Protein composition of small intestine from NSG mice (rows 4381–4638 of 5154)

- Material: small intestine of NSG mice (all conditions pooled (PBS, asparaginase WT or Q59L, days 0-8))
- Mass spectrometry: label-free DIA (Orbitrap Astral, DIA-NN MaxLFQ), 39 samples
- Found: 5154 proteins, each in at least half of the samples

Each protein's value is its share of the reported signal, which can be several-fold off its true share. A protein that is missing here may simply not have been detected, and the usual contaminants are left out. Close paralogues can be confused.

Symbol	Protein id	Amount (ppm)
Epm2aip1	Q8VEH5	21
Map3k7	Q62073	21
Galns	Q571E4	21
Mrpl14	Q9D1I6	21
Osbpl1a	Q91XL9	21
Il10rb	Q61190	21
Capn13	Q3UW68	21
Gmfg	Q9ERL7	21
Adgrg3	Q8R0T6	21
Gid4	Q9CPY6	21
Pcolce	Q61398	21
Wiz	O88286	21
Phkb	Q7TSH2	21
Stx6	Q9JKK1	21
Q9D7E4	Q9D7E4	21
Arfrp1	Q8BXL7	20
Fuca2	Q99KR8	20
Slc35a1	Q61420	20
Sh3d19	Q91X43	20
Top3b	Q9Z321	20
Tanc1	Q0VGY8	20
Pde3a	Q9Z0X4	20
Ctdspl2	Q8BG15	20
Gtf3c2	Q8BL74	20
Phf10	Q9D8M7	20
Fbln1	Q08879	20
Dapk3	O54784	20
Tut1	Q8R3F9	20
Qrsl1	Q9CZN8	20
Atp6ap1	Q9R1Q9	20
Rbpms2	Q8VC52	20
Tyw5	A2RSX7	20
Fmnl1	Q9JL26	20
Gca	Q8VC88	20
Surf2	P09926	20
Peak1	Q69Z38	20
Zfyve16	Q80U44	20
Pi4k2b	Q8CBQ5	20
Cnot10	Q8BH15	20
Ints8	Q80V86	20
Sfswap	Q3USH5	20
Bcas3	Q8CCN5	20
Jmy	Q9QXM1	20
Arhgap21	Q6DFV3	20
Hsd17b2	P51658	20
Exosc2	Q8VBV3	20
Capn7	Q9R1S8	20
Med28	Q920D3	20
Hat1	Q8BY71	20
Ark2n	Q8BH50	20
Sytl4	Q9R0Q1	20
Tmem97	Q8VD00	20
Ncor2	Q9WU42	20
Secisbp2l	Q6A098	20
Cetn3	O35648	20
Itpkb	B2RXC2	20
Otud7b	B2RUR8	19
Gpcpd1	Q8C0L9	19
Nvl	Q9DBY8	19
Sowahb	Q8BZW2	19
Taf11	Q99JX1	19
Ca13	Q9D6N1	19
Mettl16	Q9CQG2	19
Bach1	P97302	19
Dtymk	P97930	19
Plpp6	Q9D4F2	19
Rpf1	Q7TND5	19
Insr	P15208	19
Gde1	Q9JL56	19
Manba	Q8K2I4	19
Ehbp1	Q69ZW3	19
Entpd5	Q9WUZ9	19
Tcf20	Q9EPQ8	19
Alg3	Q8K2A8	19
Srcap	A0A087WQ44	19
Dock4	P59764	19
Ilkap	Q8R0F6	19
Pheta1	Q8BH49	19
Rab27b	Q99P58	19
Ube3c	Q80U95	19
Bltp3b	A2RSJ4	19
Mettl13	Q91YR5	19
Stxbp6	Q8R3T5	19
Tmem102	Q3UPR7	19
Smg9	Q9DB90	19
Nos1ap	Q9D3A8	19
Adck5	Q80V03	19
Bcar3	Q9QZK2	19
Sbf2	E9PXF8	19
Wdfy3	Q6VNB8	19
Kifbp	Q6ZPU9	19
Mgat5	Q8R4G6	19
Men1	O88559	19
Gpc4	P51655	19
Cep55	Q8BT07	19
Atp9a	O70228	19
Mthfd2	P18155	19
Emc3	Q99KI3	19
Zftraf1	P0DW87	19
Nlrp6	Q91WS2	19
Dph5	Q9CWQ0	19
Ppp6c	Q9CQR6	19
Bptf	A2A654	19
Casp12	O08736	19
Gtf2e1	Q9D0D5	19
Arpin	Q9D0A3	19
Elf3	Q3UPW2	19
Cyp2c68	K7N6C2	19
Ercc3	P49135	19
Dnmt3a	O88508	19
Riok2	Q9CQS5	19
Cars2	Q8BYM8	19
Chd2	E9PZM4	18
Anapc13	Q8R034	18
Mdc1	Q5PSV9	18
Ccdc90b	Q8C3X2	18
Jpt1	P97825	18
Timmdc1	Q8BUY5	18
Phf11	A6H5X4	18
Ipo11	Q8K2V6	18
Nol10	Q5RJG1	18
Vipas39	Q8BGQ1	18
Lcat	P16301	18
Gsk3a	Q2NL51	18
Thap11	Q9JJD0	18
Sfrp1	Q8C4U3	18
Slc1a5	P51912	18
Cactin	Q9CS00	18
Tomm40l	Q9CZR3	18
Prkcz	Q02956	18
Trim32	Q8CH72	18
Sp110	Q8BVK9	18
Abcc2	Q8VI47	18
Dnajc15	Q78YY6	18
Ltbp1	Q8CG19	18
Fam76b	Q80XP8	18
Hmcn1	D3YXG0	18
Utp18	Q5SSI6	18
Ppig	A2AR02	18
Sdad1	Q80UZ2	18
Scamp1	Q8K021	18
Arhgap26	Q6ZQ82	18
Sirt2	Q8VDQ8	18
Pnpla8	Q8K1N1	18
Kif1a	P33173	18
Adgrl2	Q8JZZ7	18
Ogdhl	B2RXT3	18
Usp32	F8VPZ3	18
Plcb4	Q91UZ1	18
Crtc2	Q3U182	18
Ccm2	Q8K2Y9	18
Ifngr1	P15261	18
H2bu2	Q9D2U9	18
Ncapg	E9PWG6	18
Ubr3	Q5U430	18
Vav1	P27870	18
Arhgap25	Q8BYW1	18
Rc3h1	Q4VGL6	18
Paxbp1	P58501	18
Tmed1	Q3V009	18
Pam16	Q9CQV1	18
Slc30a9	Q5IRJ6	18
Serpina3n	Q91WP6	18
Ubr7	Q8BU04	18
Mier1	Q5UAK0	18
Syngr1	O55100	18
Glmp	Q9JHJ3	18
Afg1l	Q3V384	17
Iyd	Q9DCX8	17
Med4	Q9CQA5	17
Mon1a	Q6PDG8	17
Rptor	Q8K4Q0	17
Pola2	P33611	17
Rpl22l1	Q9D7S7	17
Pak4	Q8BTW9	17
Rsrc1	Q9DBU6	17
Baz1a	O88379	17
P33monox	Q9DBN4	17
F10	O88947	17
Samd4b	Q80XS6	17
Eogt	Q8BYW9	17
Azi2	Q9QYP6	17
Agpat3	Q9D517	17
Ppic	P30412	17
Med24	Q99K74	17
Mmtag2	Q99LX5	17
Exosc5	Q9CRA8	17
Akt1s1	Q9D1F4	17
Ttc39b	Q8BYY4	17
Tsc1	Q9EP53	17
Ptbp2	Q91Z31	17
Pole2	O54956	17
Cwc22	Q8C5N3	17
Snx11	Q91WL6	17
Hdac4	Q6NZM9	17
Thnsl2	Q80W22	17
Rbm34	Q8C5L7	17
Impa2	Q91UZ5	17
Pdgfra	P26618	17
Rnft1	Q9DCN7	17
Shh	Q62226	17
C2cd5	Q7TPS5	17
Atp11c	Q9QZW0	17
Usp33	Q8R5K2	17
Pno1	Q9CPS7	17
Qrich1	Q3UA37	17
Ncbp3	Q8BZR9	17
Atg4b	Q8BGE6	17
Sumf2	Q8BPG6	17
Smap	Q9R0P4	17
Myo5c	E9Q1F5	17
Ptgfrn	Q9WV91	17
Rel	P15307	17
Usp16	Q99LG0	17
Nkiras2	Q9CR56	17
Eef1akmt1	Q9CY45	17
Gramd1b	Q80TI0	17
Cadm1	Q8R5M8	17
Gemin6	Q9CX53	17
Fam83g	Q5SWY7	17
Ralgapa1	Q6GYP7	17
Ctcf	Q61164	17
Ca12	Q8CI85	17
Cep43	Q66JX5	17
Cpne2	P59108	17
Rmnd5a	Q80YQ8	17
Zg16	Q8K0C5	17
Rex1bd	Q9CYZ6	17
Sh2b1	Q91ZM2	17
Lrrc8d	Q8BGR2	17
Nol8	Q3UHX0	17
Nlrc4	Q3UP24	17
Ltn1	Q6A009	16
Dcaf7	P61963	16
Crebbp	P45481	16
Gas6	Q61592	16
Dmtn	Q9WV69	16
Crlf3	Q9Z2L7	16
Cgas	Q8C6L5	16
Epb41l4b	Q9JMC8	16
Pclaf	Q9CQX4	16
Smim12	Q78RX3	16
Efcab14	Q8BGQ6	16
Nceh1	Q8BLF1	16
Nmu	Q9QXK8	16
Fchsd2	Q3USJ8	16
Lpcat2	Q8BYI6	16
Arhgap31	A6X8Z5	16
Lsm6	P62313	16
Ncoa7	Q6DFV7	16
Aplp2	Q06335	16
Usp29	Q9ES63	16
Cpn1	Q9JJN5	16
Scyl2	Q8CFE4	16
Sh3bgr	Q9WUZ7	16
Fmo1	P50285	16
Mrps26	Q80ZS3	16
Naaa	Q9D7V9	16